**UDP-glucose 4,6-dehydratase (LOC100789909) in Glycine max**

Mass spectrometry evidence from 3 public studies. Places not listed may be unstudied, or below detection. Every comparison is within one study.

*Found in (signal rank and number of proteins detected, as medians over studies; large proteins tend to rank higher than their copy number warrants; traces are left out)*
radicle  #180 of 3100 (1 study)
root  #2300 of 5500 (1 study)
leaf  #4100 of 7200 (1 study)

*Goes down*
50 mM CaCl2 vs water [radicles of germinating soybean seeds]: 1.5-fold (n=3)